== Homo sapiens NKX2-5 (Homeobox protein Nkx-2.5) ==

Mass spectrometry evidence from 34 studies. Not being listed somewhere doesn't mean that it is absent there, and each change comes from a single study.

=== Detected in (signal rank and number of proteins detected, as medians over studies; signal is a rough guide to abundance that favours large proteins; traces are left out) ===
- cardiac organoids  no. 1600 of 5000 (2 studies, 1300 to 1900)
- iPSC-derived cardioids  no. 2400 of 4600 (1 study)
- heart  no. 1900 of 2800 (1 study)
- iPSC-derived cardiac cells  no. 3700 of 6800 (1 study)
- HEK293T cells  no. 3800 of 6500 (4 studies, 3400 to 6200)
- right atrium  no. 3500 of 5200 (1 study)
- HEK293 cells  no. 4700 of 8300 (4 studies, 4000 to 5800)
- iPSC-derived cardiomyocytes  no. 4500 of 6500 (3 studies, 2300 to 7000)

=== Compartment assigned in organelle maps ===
- nucleus  NCI-H727 cells, HEK293 cells

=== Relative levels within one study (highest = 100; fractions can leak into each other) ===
- HCC2157 cells 100, HCC1937 cells 60, SUM185PE cells 47, MDA-MB-453 cells 36, down to HCC1599 cells 26
- CCRF-CEM cells 100, BE-13 cells 90, PEER cells 79, COG-LL-402h cells 18, down to COG-LL-319h cells 1

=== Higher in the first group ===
- chronic heat stress 39 °C for 1 day vs 37 °C, wild type, in human HEK293T cells: 1.8x (n=3)
- MG132 vs DMSO in complete medium, in human HEK293T cells: 1.5x (n=4)
- MLN4924 vs DMSO in complete medium, in human HEK293T cells: 2.3x (n=4)
- pitavastatin plus GGPP vs pitavastatin alone, in BRAF-inhibitor resistant cells, in human K029A melanoma cells: 1.4x (n=3)

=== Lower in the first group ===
- hESC-macrophage engraftment vs no macrophages, day 3, in engineered cardiac microtissues from human embryonic stem cell-derived cardiomyocytes and fibroblasts: 1.6x (n=7)
- pitavastatin (24 h) vs DMSO, in BRAF-inhibitor resistant cells, in human K029A melanoma cells: 1.6x (n=3)

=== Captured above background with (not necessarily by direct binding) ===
- BirA*-ARGLU1 pull-down vs BirA* alone, both vehicle-treated, in BioID streptavidin pull-downs of BirA*-ARGLU1 from human Flp-In T-REx 293 cells vs streptavidin pull-downs of BirA* control from human Flp-In T-REx 293 cells: quantified only in ARGLU1 vehicle (n=2)
- BirA*-GR pull-down vs BirA* alone, both with dexamethasone, in BioID streptavidin pull-downs of BirA*-GR from human Flp-In T-REx 293 cells vs streptavidin pull-downs of BirA* control from human Flp-In T-REx 293 cells: quantified only in GR Dex (n=2)
- EYA4-APEX vs cytosolic APEX, in APEX proximity-labelling streptavidin pull-downs from human HEK293 cells expressing mu-opioid receptor: 7x (n=3)
- BirA-RAD18 vs BirA control, both UV-exposed with biotin, in streptavidin pull-downs from human HEK-293 cells expressing AP-ubiquitin and BirA constructs: 2.2x (n=3)
- GlcNAz labeling vs no GlcNAz, in GlcNAz click-chemistry pull-downs from human HEK293T cells: 5.7x (n=3)
- BirA*-PHF21A pull-down vs BirA*-NLS, in streptavidin pull-downs from human HEK293T cells transiently expressing BirA* fusion proteins: 3.1x (n=3)
- N-terminal BirA-PAX3-FOXO1 proximity labelling vs BirA alone, in streptavidin pull-downs of biotinylated proteins from human HEK293T cells: 18x (n=4)
- C-terminal BirA-PAX3-FOXO1 proximity labelling vs BirA alone, in streptavidin pull-downs of biotinylated proteins from human HEK293T cells: 13x (n=4)
- organic solvent extraction followed by Ti4+-IMAC capture vs total cell lysate, in human 293T cells: quantified only in Ti4+-IMAC capture (n=3)
- nucleosome pull-down vs empty beads, in streptavidin-bead pull-downs from human HEK293T cell lysate: quantified only in nucleosome (n=3)
- chromatosome (unmodified H1.2) pull-down vs empty beads, in streptavidin-bead pull-downs from human HEK293T cell lysate: quantified only in chromatosome unmodified (n=3)
- myc-BirA*-TLE1 proximity labelling vs myc-BirA* alone, in streptavidin pull-downs from human U2OS cells expressing myc-BirA* constructs: quantified only in TLE1 bait (n=2)
- myc-BirA*-TLE3 proximity labelling vs myc-BirA* alone, in streptavidin pull-downs from human U2OS cells expressing myc-BirA* constructs: quantified only in TLE3 bait (n=2)

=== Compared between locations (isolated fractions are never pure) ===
- nuclear fraction vs cytoplasmic fraction, in Homo sapiens HEK293F cells: quantified only in nucleus input (n=4)